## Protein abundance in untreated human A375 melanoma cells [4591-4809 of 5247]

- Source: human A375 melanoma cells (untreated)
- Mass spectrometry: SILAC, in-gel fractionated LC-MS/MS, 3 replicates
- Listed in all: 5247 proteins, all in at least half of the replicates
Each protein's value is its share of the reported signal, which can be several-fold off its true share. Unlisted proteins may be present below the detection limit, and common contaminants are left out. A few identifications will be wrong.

Rank	Symbol	Protein name	Share (ppm)	Found in
4591	RAPGEF6	Rap guanine nucleotide exchange factor 6	2.3	3/3
4592	SETD1A	Histone-lysine N-methyltransferase SETD1A	2.3	3/3
4593	PNISR	Arginine/serine-rich protein PNISR	2.3	3/3
4594	UBXN4	UBX domain-containing protein 4	2.3	3/3
4595	PCIF1	mRNA (2'-O-methyladenosine-N(6)-)-methyltransferase	2.3	3/3
4596	UGGT2	UDP-glucose:glycoprotein glucosyltransferase 2	2.3	3/3
4597	NAT1	Arylamine N-acetyltransferase 1	2.3	3/3
4598	EXD2	Exonuclease 3'-5' domain-containing protein 2	2.3	3/3
4599	COLGALT2	Procollagen galactosyltransferase 2	2.3	3/3
4600	MED13	Mediator of RNA polymerase II transcription subunit 13	2.3	3/3
4601	IREB2	Iron-responsive element-binding protein 2	2.3	3/3
4602	GABPB1	GA-binding protein subunit beta-1	2.3	3/3
4603	CYBC1	Cytochrome b-245 chaperone 1	2.3	3/3
4604	DGUOK	Deoxyguanosine kinase, mitochondrial	2.3	3/3
4605	DHX35	Probable ATP-dependent RNA helicase DHX35	2.3	3/3
4606	B4GALT7	Beta-1,4-galactosyltransferase 7	2.3	3/3
4607	CNBP	CCHC-type zinc finger nucleic acid binding protein	2.3	3/3
4608	DSG2	Desmoglein-2	2.3	3/3
4609	RRS1	Ribosome biogenesis regulatory protein homolog	2.3	3/3
4610	TASOR	Protein TASOR	2.3	3/3
4611	POLE	DNA polymerase epsilon catalytic subunit A	2.3	3/3
4612	POLG	DNA polymerase subunit gamma-1	2.3	3/3
4613	RFX1	MHC class II regulatory factor RFX1	2.2	3/3
4614	SELENON	Selenoprotein N	2.2	3/3
4615	HSCB	Iron-sulfur cluster co-chaperone protein HscB	2.2	3/3
4616	SURF1	Surfeit locus protein 1	2.2	3/3
4617	DHRS2	Dehydrogenase/reductase SDR family member 2, mitochondrial	2.2	3/3
4618	PARD6B	Partitioning defective 6 homolog beta	2.2	3/3
4619	KIF16B	Kinesin-like protein KIF16B	2.2	3/3
4620	ELP6	Elongator complex protein 6	2.2	3/3
4621	RBMS2	RNA-binding motif, single-stranded-interacting protein 2	2.2	3/3
4622	TOMM7	Mitochondrial import receptor subunit TOM7 homolog	2.2	3/3
4623	CRAT	Carnitine O-acetyltransferase	2.2	3/3
4624	MED28	Mediator of RNA polymerase II transcription subunit 28	2.2	3/3
4625	RBM6	RNA-binding protein 6	2.2	3/3
4626	NAA30	N-alpha-acetyltransferase 30	2.2	3/3
4627	UBAC1	Ubiquitin-associated domain-containing protein 1	2.2	3/3
4628	CDK13	Cyclin-dependent kinase 13	2.2	3/3
4629	MEAK7	MTOR-associated protein MEAK7	2.2	3/3
4630	RBM19	Probable RNA-binding protein 19	2.2	3/3
4631	MRPL35	Large ribosomal subunit protein bL35m	2.2	3/3
4632	TMED8	Protein TMED8	2.2	3/3
4633	RCC1L	RCC1-like G exchanging factor-like protein	2.2	3/3
4634	DNAJC1	DnaJ homolog subfamily C member 1	2.2	3/3
4635	TRMT11	tRNA (guanine(10)-N(2))-methyltransferase TRMT11	2.2	2/3
4636	ZC3H14	Zinc finger CCCH domain-containing protein 14	2.2	3/3
4637	SNX15	Sorting nexin-15	2.2	3/3
4638	UBAC2	Ubiquitin-associated domain-containing protein 2	2.2	3/3
4639	CYBA	Cytochrome b-245 light chain	2.2	3/3
4640	MTO1	5-taurinomethyluridine-[tRNA] synthase subunit MTO1, mitochondrial	2.2	3/3
4641	ZGPAT	Zinc finger CCCH-type with G patch domain-containing protein	2.2	3/3
4642	SRBD1	S1 RNA-binding domain-containing protein 1	2.2	3/3
4643	CAMLG	Guided entry of tail-anchored proteins factor CAMLG	2.2	3/3
4644	MGAT2	Alpha-1,6-mannosyl-glycoprotein 2-beta-N-acetylglucosaminyltransferase	2.2	3/3
4645	THTPA	Thiamine-triphosphatase	2.2	3/3
4646	CAPN5	Calpain-5	2.1	2/3
4647	MRPL30	Large ribosomal subunit protein uL30m	2.1	3/3
4648	MCRS1	Microspherule protein 1	2.1	3/3
4649	NCOA7	Nuclear receptor coactivator 7	2.1	3/3
4650	SUDS3	Sin3 histone deacetylase corepressor complex component SDS3	2.1	3/3
4651	ZFP36L2	mRNA decay activator protein ZFP36L2	2.1	3/3
4652	NIPSNAP3A	Protein NipSnap homolog 3A	2.1	3/3
4653	LIPA	Lysosomal acid lipase/cholesteryl ester hydrolase	2.1	3/3
4654	IRAK4	Interleukin-1 receptor-associated kinase 4	2.1	3/3
4655	BDH1	D-beta-hydroxybutyrate dehydrogenase, mitochondrial	2.1	3/3
4656	CHAF1B	Chromatin assembly factor 1 subunit B	2.1	3/3
4657	C6orf120	UPF0669 protein C6orf120	2.1	3/3
4658	USP13	Ubiquitin carboxyl-terminal hydrolase 13	2.1	3/3
4659	TRIM3	Tripartite motif-containing protein 3	2.1	3/3
4660	RMND5A	E3 ubiquitin-protein transferase RMND5A	2.1	3/3
4661	TAF9B/TAF9	Transcription initiation factor TFIID subunit 9B	2.1	3/3
4662	CHCHD6	MICOS complex subunit MIC25	2.1	3/3
4663	FLYWCH2	FLYWCH family member 2	2.1	3/3
4664	PHKG2	Phosphorylase b kinase gamma catalytic chain, liver/testis isoform	2.1	3/3
4665	INPP4B	Inositol polyphosphate 4-phosphatase type II	2.1	3/3
4666	DHX32	Putative pre-mRNA-splicing factor ATP-dependent RNA helicase DHX32	2.1	3/3
4667	NF2	Merlin	2.1	3/3
4668	WNK4	Serine/threonine-protein kinase WNK4	2.1	3/3
4669	RNF5	E3 ubiquitin-protein ligase RNF5	2.1	3/3
4670	TADA1	Transcriptional adapter 1	2.1	3/3
4671	JUND	Transcription factor JunD	2.1	3/3
4672	MTERF4	Transcription termination factor 4, mitochondrial	2.1	3/3
4673	DDX49	Probable ATP-dependent RNA helicase DDX49	2.1	2/3
4674	NBN	Nibrin	2.1	3/3
4675	NUDT2	Bis(5'-nucleosyl)-tetraphosphatase [asymmetrical]	2.1	3/3
4676	CTTNBP2NL	CTTNBP2 N-terminal-like protein	2.1	3/3
4677	ADGRV1	Adhesion G-protein coupled receptor V1	2.1	3/3
4678	HERC1	Probable E3 ubiquitin-protein ligase HERC1	2.1	3/3
4679	NIFK	MKI67 FHA domain-interacting nucleolar phosphoprotein	2.1	3/3
4680	CSTF2T	Cleavage stimulation factor subunit 2 tau variant	2.1	3/3
4681	WDR62	WD repeat-containing protein 62	2.1	3/3
4682	CREG1	Protein CREG1	2.1	3/3
4683	RASAL2	Ras GTPase-activating protein nGAP	2.1	3/3
4684	SDSL	Serine dehydratase-like	2	3/3
4685	PIK3R2	Phosphatidylinositol 3-kinase regulatory subunit beta	2	3/3
4686	BPTF	Nucleosome-remodeling factor subunit BPTF	2	3/3
4687	HKDC1	Hexokinase HKDC1	2	3/3
4688	ST8SIA5	Alpha-2,8-sialyltransferase 8E	2	3/3
4689	ACAP2	Arf-GAP with coiled-coil, ANK repeat and PH domain-containing protein 2	2	3/3
4690	UBE2J1	Ubiquitin-conjugating enzyme E2 J1	2	2/3
4691	MPV17L2	Mpv17-like protein 2	2	3/3
4692	TMEM245	Transmembrane protein 245	2	3/3
4693	ADPRH	ADP-ribosylhydrolase ARH1	2	3/3
4694	LENG1	Leukocyte receptor cluster member 1	2	3/3
4695	WDR33	pre-mRNA 3' end processing protein WDR33	2	3/3
4696	SNX30	Sorting nexin-30	2	3/3
4697	SCIN	Scinderin	2	3/3
4698	DIAPH2	Protein diaphanous homolog 2	2	3/3
4699	OSGEPL1	tRNA N6-adenosine threonylcarbamoyltransferase, mitochondrial	2	3/3
4700	DPP8	Dipeptidyl peptidase 8	2	3/3
4701	HPF1	Histone PARylation factor 1	2	3/3
4702	SMAD4	Mothers against decapentaplegic homolog 4	2	3/3
4703	ADD2	Beta-adducin	2	3/3
4704	C19orf25	UPF0449 protein C19orf25	2	3/3
4705	MEN1	Menin	2	2/3
4706	NSMCE1	Non-structural maintenance of chromosomes element 1 homolog	2	3/3
4707	MRPS18C	Small ribosomal subunit protein bS18m	2	2/3
4708	OS9	Protein OS-9	2	3/3
4709	KBTBD2	Kelch repeat and BTB domain-containing protein 2	2	3/3
4710	OTUD4	OTU domain-containing protein 4	2	3/3
4711	DHRS1	Dehydrogenase/reductase SDR family member 1	2	3/3
4712	SLAIN2	SLAIN motif-containing protein 2	2	3/3
4713	MEA1	Male-enhanced antigen 1	2	3/3
4714	YBEY	Endoribonuclease YbeY	2	3/3
4715	GDAP2	Ganglioside-induced differentiation-associated protein 2	2	3/3
4716	A6NM71	PRA1 family protein	2	3/3
4717	ARHGEF12	Rho guanine nucleotide exchange factor 12	2	3/3
4718	PHYH	Phytanoyl-CoA dioxygenase, peroxisomal	2	3/3
4719	RRP1	Ribosomal RNA processing protein 1 homolog A	2	3/3
4720	ERCC5	DNA excision repair protein ERCC-5	2	3/3
4721	PISD	Phosphatidylserine decarboxylase proenzyme, mitochondrial	2	3/3
4722	NCAPH2	Condensin-2 complex subunit H2	2	3/3
4723	USP28	Ubiquitin carboxyl-terminal hydrolase 28	2	3/3
4724	BIN3	Bridging integrator 3	2	3/3
4725	SRFBP1	Serum response factor-binding protein 1	2	3/3
4726	KATNB1	Katanin p80 WD40 repeat-containing subunit B1	1.9	3/3
4727	SYNGR1	Synaptogyrin-1	1.9	3/3
4728	C2CD5	C2 domain-containing protein 5	1.9	3/3
4729	TLCD3A	TLC domain-containing protein 3A	1.9	3/3
4730	UNG	Uracil-DNA glycosylase	1.9	3/3
4731	FAM234A	Protein FAM234A	1.9	3/3
4732	KDM2A	Lysine-specific demethylase 2A	1.9	3/3
4733	KATNAL1	Katanin p60 ATPase-containing subunit A-like 1	1.9	3/3
4734	ANAPC10	Anaphase-promoting complex subunit 10	1.9	3/3
4735	TRAPPC2B/TRAPPC2	Trafficking protein particle complex subunit 2B	1.9	3/3
4736	MADD	MAP kinase-activating death domain protein	1.9	3/3
4737	ANKRD54	Ankyrin repeat domain-containing protein 54	1.9	3/3
4738	LRRC8C	Volume-regulated anion channel subunit LRRC8C	1.9	3/3
4739	FAM120C	Constitutive coactivator of PPAR-gamma-like protein 2	1.9	3/3
4740	NECTIN2	Nectin-2	1.9	3/3
4741	ZMYM2	Zinc finger MYM-type protein 2	1.9	3/3
4742	KIF1C	Kinesin-like protein KIF1C	1.9	3/3
4743	KMT2D	Histone-lysine N-methyltransferase 2D	1.9	3/3
4744	SOS1	Son of sevenless homolog 1	1.9	3/3
4745	FAM3A	Protein FAM3A	1.9	3/3
4746	UEVLD	Ubiquitin-conjugating enzyme E2 variant 3	1.9	3/3
4747	TTC21B	Tetratricopeptide repeat protein 21B	1.9	3/3
4748	WDR83	WD repeat domain-containing protein 83	1.9	3/3
4749	RNASET2	Ribonuclease T2	1.9	3/3
4750	DCAF6	DDB1- and CUL4-associated factor 6	1.9	3/3
4751	SHROOM1	Protein Shroom1	1.9	3/3
4752	WAC	WW domain-containing adapter protein with coiled-coil	1.9	3/3
4753	DHDDS	Dehydrodolichyl diphosphate synthase complex subunit DHDDS	1.9	3/3
4754	PAXBP1	PAX3- and PAX7-binding protein 1	1.9	3/3
4755	CNNM4	Metal transporter CNNM4	1.9	3/3
4756	LPL	Lipoprotein lipase	1.9	3/3
4757	AMFR	E3 ubiquitin-protein ligase AMFR	1.9	3/3
4758	VPS41	Vacuolar protein sorting-associated protein 41 homolog	1.9	3/3
4759	RAD54L2	Helicase ARIP4	1.9	3/3
4760	STAU2	Double-stranded RNA-binding protein Staufen homolog 2	1.8	3/3
4761	ST3GAL1	CMP-N-acetylneuraminate-beta-galactosamide-alpha-2,3-sialyltransferase 1	1.8	3/3
4762	BLOC1S5	Biogenesis of lysosome-related organelles complex 1 subunit 5	1.8	3/3
4763	PMM1	Phosphomannomutase 1	1.8	3/3
4764	GFER	FAD-linked sulfhydryl oxidase ALR	1.8	3/3
4765	PRMT7	Protein arginine N-methyltransferase 7	1.8	3/3
4766	NXT1	NTF2-related export protein 1	1.8	3/3
4767	ARPP19	cAMP-regulated phosphoprotein 19	1.8	2/3
4768	ATF7IP	Activating transcription factor 7-interacting protein 1	1.8	3/3
4769	SSH3	Protein phosphatase Slingshot homolog 3	1.8	3/3
4770	GTPBP2	GTP-binding protein 2	1.8	3/3
4771	POLA2	DNA polymerase alpha subunit B	1.8	3/3
4772	ELOVL5	Very long chain fatty acid elongase 5	1.8	3/3
4773	NADSYN1	Glutamine-dependent NAD(+) synthetase	1.8	3/3
4774	DAAM2	Disheveled-associated activator of morphogenesis 2	1.8	3/3
4775	SCAF4	SR-related and CTD-associated factor 4	1.8	3/3
4776	TNFRSF10B	Tumor necrosis factor receptor superfamily member 10B	1.8	3/3
4777	ID1	DNA-binding protein inhibitor ID-1	1.8	3/3
4778	IFRD2	Interferon-related developmental regulator 2	1.8	3/3
4779	VIPAS39	Spermatogenesis-defective protein 39 homolog	1.8	3/3
4780	NGDN	Neuroguidin	1.8	3/3
4781	RLBP1	Retinaldehyde-binding protein 1	1.8	3/3
4782	BOLA1	BolA-like protein 1	1.8	3/3
4783	GEMIN8	Gem-associated protein 8	1.8	3/3
4784	DOCK10	Dedicator of cytokinesis protein 10	1.8	3/3
4785	TBC1D2B	TBC1 domain family member 2B	1.8	3/3
4786	SYS1	Protein SYS1 homolog	1.8	3/3
4787	ROBO1	Roundabout homolog 1	1.8	3/3
4788	WIPF1	WAS/WASL-interacting protein family member 1	1.8	3/3
4789	SPG11	Spatacsin	1.8	3/3
4790	MIF4GD	MIF4G domain-containing protein	1.8	3/3
4791	PDLIM3	PDZ and LIM domain protein 3	1.8	3/3
4792	UTP3	Something about silencing protein 10	1.8	3/3
4793	PNKD	Probable thioesterase PNKD	1.8	3/3
4794	CNEP1R1	Nuclear envelope phosphatase-regulatory subunit 1	1.8	3/3
4795	ELP5	Elongator complex protein 5	1.8	3/3
4796	GPAT4	Glycerol-3-phosphate acyltransferase 4	1.8	3/3
4797	IFT56	Intraflagellar transport protein 56	1.8	3/3
4798	GTF2H3	General transcription factor IIH subunit 3	1.8	3/3
4799	FRMD8	FERM domain-containing protein 8	1.7	2/3
4800	RP2	Protein XRP2	1.7	3/3
4801	NTAN1	Protein N-terminal asparagine amidohydrolase	1.7	3/3
4802	DCAF7	DDB1- and CUL4-associated factor 7	1.7	3/3
4803	GYG1	Glycogenin-1	1.7	3/3
4804	SFT2D2	Vesicle transport protein SFT2B	1.7	3/3
4805	C1orf50	Uncharacterized protein C1orf50	1.7	3/3
4806	SPAG5	Sperm-associated antigen 5	1.7	3/3
4807	TBCEL	Tubulin-specific chaperone cofactor E-like protein	1.7	3/3
4808	NKIRAS2	NF-kappa-B inhibitor-interacting Ras-like protein 2	1.7	3/3
4809	NEPRO	Nucleolus and neural progenitor protein	1.7	3/3